== Proteins of the hepatopancreas of female Chinese mitten crabs (Eriocheir sinensis) after 24 h heat exposure (rows 1–176 of 1762) ==

The hepatopancreas is the crustacean digestive gland, which combines liver-like roles in metabolism, detoxification and storage with the secretion of digestive enzymes, and it is also where hemocyanin is made. Female Chinese mitten crabs from one farm were held for 24 hours at either 33 °C or 38.5 °C, and their hepatopancreas proteins were measured together here. Many proteins were named by similarity to sequences from related crabs.

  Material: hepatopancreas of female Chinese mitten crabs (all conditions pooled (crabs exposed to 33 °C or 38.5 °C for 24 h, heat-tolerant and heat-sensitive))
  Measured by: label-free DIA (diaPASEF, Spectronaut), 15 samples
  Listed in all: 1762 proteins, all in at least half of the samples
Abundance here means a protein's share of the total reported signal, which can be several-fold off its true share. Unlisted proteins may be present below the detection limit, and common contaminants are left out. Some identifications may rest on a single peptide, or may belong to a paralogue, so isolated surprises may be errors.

phc-2 (XP_037022291.1 pseudohemocyanin-2-like) from Artibeus jamaicensis: 7.3%; phc-2 (AEG64817.1 hemocyanin subunit 6) from Eriocheir sinensis: 5%; Act5C (XP_045117300.1 actin, clone 403-like) from Portunus trituberculatus: 4.6%; HPGDS (AEF32709.1 prostaglandin D synthase) from Eriocheir sinensis: 4.4%; act-2b (XP_045108310.1 actin-3, muscle-specific-like) from Portunus trituberculatus: 3.1%; HAGH (XP_045125175.1 hydroxyacylglutathione hydrolase, mitochondrial-like isoform X1) from Portunus trituberculatus: 2.7%; ncbi_126985551 (KAG0719163.1 MIF-like protein mif-2) from Chionoecetes opilio: 1.6%; eIF-5A (ACZ06791.1 eukaryotic translation initiation factor 5A) from Scylla paramamosain: 1.6%; ncbi_126987736 (XP_045111840.1 proprotein convertase subtilisin/kexin type 5-like) from Portunus trituberculatus: 1.5%; Hsc70-3 (AHA61465.1 heat shock protein 70 cognate 3) from Eriocheir sinensis: 1.3%; MYH9 (XP_045109515.1 myosin heavy chain, non-muscle-like isoform X2) from Portunus trituberculatus: 1.3%; phc-2 (XP_045137660.1 hemocyanin subunit 2-like) from Portunus trituberculatus: 1.2%; CAT (ADD82543.1 catalase) from Eriocheir sinensis: 1%; lap-2 (XP_045132435.1 putative aminopeptidase W07G4.4 isoform X3) from Portunus trituberculatus: 1%; SDR16C5 (XP_045127034.1 17-beta-hydroxysteroid dehydrogenase 13-like) from Portunus trituberculatus: 0.99%; ALDH3A1 (XP_045121483.1 aldehyde dehydrogenase family 3 member A2-like) from Portunus trituberculatus: 0.83%; ncbi_126981618 (XP_045137776.1 uncharacterized protein LOC123520023 isoform X1) from Portunus trituberculatus: 0.62%; Eno (XP_045138242.1 enolase isoform X2) from Portunus trituberculatus: 0.61%; ncbi_127004409 (XP_045111780.1 uncharacterized protein LOC123504921) from Portunus trituberculatus: 0.6%; NPL (XP_045583377.1 N-acetylneuraminate lyase-like) from Procambarus clarkii: 0.6%; Ache (KAG0715125.1 Acetylcholinesterase) from Chionoecetes opilio: 0.59%; Sult1a1 (AJC52502.1 estrogen sulfotransferase) from Scylla olivacea: 0.57%; APOB (QPN96959.1 discoidal lipoprotein and beta-glucan binding protein) from Scylla paramamosain: 0.55%; Pdi (XP_045101627.1 LOW QUALITY PROTEIN: protein disulfide-isomerase-like) from Portunus trituberculatus: 0.54%; celD (XP_045600602.1 uncharacterized protein LOC123759534) from Procambarus clarkii: 0.52%; sqh (KAG0704033.1 Myosin regulatory light chain sqh) from Chionoecetes opilio: 0.52%; PyK (XP_045122884.1 pyruvate kinase-like isoform X4) from Portunus trituberculatus: 0.48%.
Mthfd1 (XP_045133612.1 C-1-tetrahydrofolate synthase, cytoplasmic-like isoform X1) from Portunus trituberculatus: 0.48%; HSP90AB1 (ADE60732.1 heat shock protein 90) from Eriocheir sinensis: 0.47%; ncbi_127004363 (XP_045111780.1 uncharacterized protein LOC123504921) from Portunus trituberculatus: 0.46%; RpL40 (XP_042237109.1 ubiquitin-60S ribosomal protein L40 isoform X1) from Homarus americanus: 0.45%; ncbi_127010310 (ACP19740.1 thymosin-repeated protein 1) from Eriocheir sinensis: 0.44%; Taldo1 (XP_045112846.1 transaldolase-like) from Portunus trituberculatus: 0.42%; ncbi_127007000 (XP_045134849.1 uncharacterized protein LOC123518202) from Portunus trituberculatus: 0.41%; Nurf-38 (XP_045116633.1 inorganic pyrophosphatase-like isoform X1) from Portunus trituberculatus: 0.41%; ZK1073.1 (XP_045127058.1 uncharacterized protein ZK1073.1-like isoform X1) from Portunus trituberculatus: 0.4%; PMP2 (ADM64456.1 fatty acid binding protein) from Eriocheir sinensis: 0.36%; ybx1 (XP_045131426.1 Y-box factor homolog isoform X2) from Portunus trituberculatus: 0.36%; AK (Arginine kinase) from Eriocheir sinensis: 0.35%; hts (XP_045126926.1 protein hu-li tai shao-like isoform X2) from Portunus trituberculatus: 0.35%; AGAP009204 (XP_045133719.1 eukaryotic translation initiation factor 3 subunit H-like) from Portunus trituberculatus: 0.34%; RGN (XP_045600105.1 uncharacterized protein LOC123759289) from Procambarus clarkii: 0.34%; Jon99Cii (ANG56302.1 chymotrypsin-like serine protease) from Eriocheir sinensis: 0.34%; Hsp90b1 (AGC54636.1 heat shock protein 90) from Scylla paramamosain: 0.33%; eef1b (XP_045122775.1 elongation factor 1-beta-like) from Portunus trituberculatus: 0.32%; cpa (XP_045101209.1 F-actin-capping protein subunit alpha-like isoform X1) from Portunus trituberculatus: 0.31%; Hsp60A (AKN44272.1 heat shock protein 60) from Eriocheir sinensis: 0.31%; zip (XP_045109520.1 myosin heavy chain, non-muscle-like isoform X7) from Portunus trituberculatus: 0.3%; alpha-Spec (XP_045117269.1 spectrin alpha chain-like isoform X1) from Portunus trituberculatus: 0.3%; MGST1 (KAG0712054.1 Microsomal glutathione S-transferase 1) from Chionoecetes opilio: 0.3%; CAPZB (XP_045103996.1 F-actin-capping protein subunit beta-like) from Portunus trituberculatus: 0.29%; H1-0 (AKR04375.1 histone H1) from Eriocheir sinensis: 0.28%; ncbi_127005493 (ADP05225.1 fatty acid-binding protein 1) from Eriocheir sinensis: 0.28%; unc-94 (XP_045121498.1 tropomodulin-like isoform X1) from Portunus trituberculatus: 0.27%.
NRP1 (XP_045130408.1 E3 SUMO-protein ligase RanBP2-like isoform X1) from Portunus trituberculatus: 0.26%; AnxB9 (KAG0726842.1 Annexin A5) from Chionoecetes opilio: 0.26%; beta-Spec (XP_042238845.1 spectrin beta chain-like isoform X1) from Homarus americanus: 0.26%; GstD1 (ACT78699.1 delta glutathione S-transferase GST) from Eriocheir sinensis: 0.25%; cher (XP_042226001.1 LOW QUALITY PROTEIN: filamin-A-like) from Homarus americanus: 0.25%; MDH1 (XP_045110051.1 malate dehydrogenase, cytoplasmic-like) from Portunus trituberculatus: 0.25%; Kyat3 (XP_042243502.1 kynurenine aminotransferase-like isoform X1) from Homarus americanus: 0.25%; BPNT1 (KAG0717917.1 3'(2'),5'-bisphosphate nucleotidase 1) from Chionoecetes opilio: 0.24%; CES2 (ALT10383.1 juvenile hormone esterase-like protein 1) from Portunus trituberculatus: 0.24%; VIL1 (XP_045121492.1 advillin-like isoform X1) from Portunus trituberculatus: 0.24%; GstD7 (KAG0722499.1 Glutathione S-transferase D7) from Chionoecetes opilio: 0.23%; LYPLA1 (XP_045123670.1 acyl-protein thioesterase 1-like) from Portunus trituberculatus: 0.23%; ncbi_126995143 (ADH43623.1 C-type lectin) from Eriocheir sinensis: 0.22%; ncbi_127000254 (KAG0710070.1 hypothetical protein GWK47_023556) from Chionoecetes opilio: 0.22%; PSMB7 (XP_045101778.1 proteasome subunit beta type-7-like) from Portunus trituberculatus: 0.22%; UGT2B13 (XP_045123982.1 UDP-glycosyltransferase UGT5-like isoform X4) from Portunus trituberculatus: 0.21%, seen in 14 of 15; cdo1 (XP_045108826.1 cysteine dioxygenase type 1-like) from Portunus trituberculatus: 0.21%; Atpalpha (AGM39710.1 sodium-potassium ATPase alpha subunit) from Eriocheir sinensis: 0.21%; CALR (ANN46489.1 calreticulin) from Eriocheir sinensis: 0.21%; F40A3.3 (XP_045104149.1 protein D2-like) from Portunus trituberculatus: 0.21%; ncbi_126999519 (XP_042222147.1 uncharacterized protein LOC121866491) from Homarus americanus: 0.21%; ncbi_126987007 (XP_045132619.1 uncharacterized protein LOC123516916) from Portunus trituberculatus: 0.2%, seen in 14 of 15; 14-3-3zeta (XP_045115198.1 14-3-3 protein zeta isoform X2) from Portunus trituberculatus: 0.2%; ncbi_127003837 (KAG7155727.1 hypothetical protein Hamer_G024162) from Homarus americanus: 0.2%; Eml1 (XP_045105797.1 echinoderm microtubule-associated protein-like 2 isoform X1) from Portunus trituberculatus: 0.2%; Gstm2 (QNO41107.1 glutathione S-transferase Mu 3) from Eriocheir sinensis: 0.2%; Ahcy13 (XP_045109765.1 adenosylhomocysteinase-like) from Portunus trituberculatus: 0.2%.
Acy1 (XP_045118262.1 aminoacylase-1-like) from Portunus trituberculatus: 0.19%; HSPA8 (QEJ88143.1 heat shock protein 70, partial) from Macrophthalmus japonicus: 0.19%; ATP6V1E1 (XP_045106642.1 V-type proton ATPase subunit E-like) from Portunus trituberculatus: 0.19%; ACSL4 (XP_045119716.1 long-chain-fatty-acid--CoA ligase 3-like) from Portunus trituberculatus: 0.18%; ugt3 (KAG7162653.1 UDP-glucuronosyltransferase 2B14-like 4) from Homarus americanus: 0.18%; 14-3-3epsilon (XP_045619269.1 14-3-3 protein epsilon) from Procambarus clarkii: 0.18%; A1m (ADD71943.1 alpha 2-macroglobulin) from Eriocheir sinensis: 0.18%; SPTBN5 (XP_045137801.1 spectrin alpha chain-like isoform X19) from Portunus trituberculatus: 0.18%; GDI1 (XP_045118829.1 rab GDP dissociation inhibitor beta-like) from Portunus trituberculatus: 0.18%; Pter (XP_045110801.1 phosphotriesterase-related protein-like isoform X3) from Portunus trituberculatus: 0.18%; ncbi_127008584 (KAG0720083.1 Hyastatin) from Chionoecetes opilio: 0.18%; ncbi_126993727: 0.17%; COX6A1 (XP_045101208.1 cytochrome c oxidase subunit 6A, mitochondrial-like) from Portunus trituberculatus: 0.17%; ncbi_127006770 (XP_045122550.1 neurofilament heavy polypeptide-like) from Portunus trituberculatus: 0.17%; GALM (XP_045115557.1 galactose mutarotase-like isoform X5) from Portunus trituberculatus: 0.16%; PPAF2 (ACT78700.1 trypsin-like serine protease) from Eriocheir sinensis: 0.16%; TM1 (XP_037799978.1 tropomyosin isoform X17) from Penaeus monodon: 0.16%; COTL1 (KAG0726158.1 Coactosin-like protein) from Chionoecetes opilio: 0.16%; SORD (XP_045112736.1 sorbitol dehydrogenase-like) from Portunus trituberculatus: 0.16%; Pdcd6ip (XP_045115358.1 programmed cell death 6-interacting protein-like) from Portunus trituberculatus: 0.16%; ASPH (XP_045104678.1 titin-like isoform X2) from Portunus trituberculatus: 0.15%; ncbi_126983940 (XP_045118682.1 LOW QUALITY PROTEIN: hemolymph clottable protein-like) from Portunus trituberculatus: 0.15%; Acot2 (XP_045114916.1 acyl-coenzyme A amino acid N-acyltransferase 2-like) from Portunus trituberculatus: 0.15%; Canx (ANN46488.1 calnexin) from Eriocheir sinensis: 0.15%; ncbi_127009077 (XP_045103086.1 uncharacterized abhydrolase domain-containing protein DDB_G0269086-like isoform X1) from Portunus trituberculatus: 0.15%; Nedd8 (AZV23881.1 neural precursor cell-expressed developmentally downregulated 8) from Eriocheir sinensis: 0.15%; MAN2B1 (XP_045124216.1 LOW QUALITY PROTEIN: lysosomal alpha-mannosidase-like) from Portunus trituberculatus: 0.15%.
UGP2 (XP_045137407.1 UTP--glucose-1-phosphate uridylyltransferase-like) from Portunus trituberculatus: 0.14%; Vcp (XP_045105639.1 transitional endoplasmic reticulum ATPase isoform X2) from Portunus trituberculatus: 0.14%; ncbi_126984250 (XP_045125743.1 serine/arginine repetitive matrix protein 2-like isoform X2) from Portunus trituberculatus: 0.14%; Mlc2 (XP_045138518.1 myosin regulatory light chain 2-like) from Portunus trituberculatus: 0.14%; pabpc1a (XP_045136473.1 polyadenylate-binding protein 4-like) from Portunus trituberculatus: 0.14%; A1i3 (XP_045126881.1 alpha-2-macroglobulin-like protein 1 isoform X4) from Portunus trituberculatus: 0.14%; PDIA3 (XP_045138560.1 protein disulfide-isomerase A3-like) from Portunus trituberculatus: 0.14%; ARHGDIA (KAG0728998.1 Rho GDP-dissociation inhibitor 1) from Chionoecetes opilio: 0.13%; ninaB (AYU71110.1 beta-carotene 15,15'-monooxygenase) from Eriocheir sinensis: 0.13%; ncbi_126999995 (XP_045132531.1 glucosidase 2 subunit beta-like isoform X1) from Portunus trituberculatus: 0.13%; TMEM68 (XP_045130968.1 LOW QUALITY PROTEIN: transmembrane protein 68-like) from Portunus trituberculatus: 0.13%; tspan36 (AEN94569.1 tetraspanin) from Scylla paramamosain: 0.13%; CaMKI (XP_045124342.1 calcium/calmodulin-dependent protein kinase type 1 isoform X1) from Portunus trituberculatus: 0.12%; CISD1 (XP_045121555.1 CDGSH iron-sulfur domain-containing protein 1-like isoform X2) from Portunus trituberculatus: 0.12%; ncbi_126987174 (XP_045111840.1 proprotein convertase subtilisin/kexin type 5-like) from Portunus trituberculatus: 0.12%, seen in 12 of 15; RPL5 (XP_045130406.1 60S ribosomal protein L5-A-like) from Portunus trituberculatus: 0.12%; CaBP1 (XP_045123689.1 protein disulfide-isomerase A6 homolog) from Portunus trituberculatus: 0.12%; ncbi_127002212 (PNF14539.1 hypothetical protein B7P43_G15031, partial) from Cryptotermes secundus: 0.12%; ALDH3A2 (XP_027210631.1 aldehyde dehydrogenase, dimeric NADP-preferring-like) from Penaeus vannamei: 0.11%; retsat (KAG0715457.1 putative all-trans-retinol 13,14-reductase) from Chionoecetes opilio: 0.11%; Gpdh (XP_045117394.1 glycerol-3-phosphate dehydrogenase) from Portunus trituberculatus: 0.11%; ncbi_127008427 (XP_045122843.1 uncharacterized protein LOC123511218 isoform X1) from Portunus trituberculatus: 0.11%; TXNDC12 (XP_045132288.1 thioredoxin domain-containing protein 12-like) from Portunus trituberculatus: 0.11%; CYP2L1 (ALA09303.1 cytochrome P450 CYP2) from Eriocheir sinensis: 0.11%; mlec-a (XP_045136987.1 malectin-A-like isoform X1) from Portunus trituberculatus: 0.11%; ncbi_126993907 (KAG0712201.1 hypothetical protein GWK47_019011) from Chionoecetes opilio: 0.11%; CRYZ (KAG0711909.1 Quinone oxidoreductase) from Chionoecetes opilio: 0.11%.
PPIE (XP_045112600.1 peptidyl-prolyl cis-trans isomerase E-like) from Portunus trituberculatus: 0.11%; phnX (XP_045117100.1 phosphonoacetaldehyde hydrolase-like isoform X2) from Portunus trituberculatus: 0.1%; ncbi_126992786 (XP_042208909.1 uncharacterized protein LOC121857102) from Homarus americanus: 0.1%; ncbi_126998548 (AWV55760.1 cysteinyl aspartate specific proteinase 3) from Eriocheir sinensis: 0.1%; nap1l1-a (XP_042233452.1 nucleosome assembly protein 1-like 1 isoform X2) from Homarus americanus: 0.1%; ncbi_126991012 (XP_045102675.1 oplophorus-luciferin 2-monooxygenase non-catalytic subunit-like) from Portunus trituberculatus: 0.1%; Hspa4 (XP_045117571.1 heat shock 70 kDa protein 4-like isoform X1) from Portunus trituberculatus: 0.1%; CES2 (XP_037799088.1 cocaine esterase-like) from Penaeus monodon: 0.1%; Pgk (XP_045109307.1 phosphoglycerate kinase-like) from Portunus trituberculatus: 0.1%; blw (XP_045130191.1 LOW QUALITY PROTEIN: ATP synthase subunit alpha, mitochondrial-like) from Portunus trituberculatus: 0.1%; tuba (XP_045121539.1 tubulin alpha-1C chain-like) from Portunus trituberculatus: 0.099%, seen in 14 of 15; wupA (XP_045121484.1 troponin I-like isoform X3) from Portunus trituberculatus: 0.099%; Scpep1 (XP_045117719.1 retinoid-inducible serine carboxypeptidase-like) from Portunus trituberculatus: 0.099%; Mlc-c (ADE60733.1 myosin essential light chain) from Eriocheir sinensis: 0.098%; ncbi_126998709 (XP_042207337.1 ribosome-binding protein 1-like isoform X12) from Homarus americanus: 0.098%; Aco1 (XP_045127220.1 cytoplasmic aconitate hydratase-like isoform X1) from Portunus trituberculatus: 0.097%; scrn3 (XP_045120358.1 LOW QUALITY PROTEIN: secernin-3-like) from Portunus trituberculatus: 0.097%; Ank3 (XP_045138066.1 ankyrin-2-like isoform X18) from Portunus trituberculatus: 0.097%; KHSRP (XP_045117206.1 far upstream element-binding protein 2-like isoform X1) from Portunus trituberculatus: 0.097%; PNC1 (XP_045118303.1 uncharacterized protein LOC123508593) from Portunus trituberculatus: 0.096%; sars1 (XP_045118605.1 serine--tRNA ligase, cytoplasmic-like isoform X1) from Portunus trituberculatus: 0.095%; alpha-Cat (XP_045109161.1 catenin alpha-like isoform X1) from Portunus trituberculatus: 0.095%; St13 (XP_027223830.1 LOW QUALITY PROTEIN: hsc70-interacting protein-like) from Penaeus vannamei: 0.094%; Rpt2 (XP_042217791.1 26S proteasome regulatory subunit 4) from Homarus americanus: 0.094%; SRM (XP_045117048.1 spermidine synthase-like) from Portunus trituberculatus: 0.094%; PMPCB (XP_045132181.1 mitochondrial-processing peptidase subunit beta-like) from Portunus trituberculatus: 0.094%; ncbi_127006746 (KAG0727131.1 HIG1 domain family member 1A, mitochondrial) from Chionoecetes opilio: 0.093%.
VhaA (KAG0720493.1 V-type proton ATPase catalytic subunit A) from Chionoecetes opilio: 0.093%; hsc71 (ACF98297.1 heat shock protein 70, partial) from Eriocheir sinensis: 0.092%; sec61ab (XP_045605251.1 protein transport protein Sec61 subunit alpha) from Procambarus clarkii: 0.09%; TMX1 (XP_045129758.1 thioredoxin-related transmembrane protein 1-like isoform X2) from Portunus trituberculatus: 0.09%; tws (XP_045609245.1 protein phosphatase PP2A 55 kDa regulatory subunit isoform X2) from Procambarus clarkii: 0.089%; Mhc (XP_042212114.1 myosin heavy chain, muscle-like isoform X2) from Homarus americanus: 0.088%; Rpn2 (XP_045108470.1 26S proteasome non-ATPase regulatory subunit 1-like isoform X2) from Portunus trituberculatus: 0.087%; Arsa (XP_045121284.1 arylsulfatase A-like) from Portunus trituberculatus: 0.087%; ENOSF1 (XP_045112705.1 mitochondrial enolase superfamily member 1-like) from Portunus trituberculatus: 0.087%; ncbi_127009467 (XP_045130399.1 uncharacterized protein LOC123515647) from Portunus trituberculatus: 0.087%; PRDX6 (ACF35639.1 peroxiredoxin 6) from Eriocheir sinensis: 0.087%; CNDP2 (XP_027225001.1 cytosolic non-specific dipeptidase-like isoform X1) from Penaeus vannamei: 0.086%; Fcn2 (XP_045106176.1 microfibril-associated glycoprotein 4-like isoform X1) from Portunus trituberculatus: 0.084%; ncbi_126995844 (XP_042241309.1 glutamic acid-rich protein-like isoform X2) from Homarus americanus: 0.084%.

Hemocyanin and pseudohemocyanin subunits rank highest, which fits the hepatopancreas as a site of hemocyanin synthesis, though some may also come from hemolymph retained in the tissue. Detoxification and antioxidant enzymes (prostaglandin D synthase, hydroxyacylglutathione hydrolase, catalase, aldehyde dehydrogenase, microsomal glutathione S-transferase) and digestive enzymes such as an aminopeptidase and a chymotrypsin-like protease are prominent. Chaperones, including HSP70 cognate, HSP90 and HSP60, are also among the more abundant proteins. Values are each protein's share of the total measured protein signal, not absolute amounts.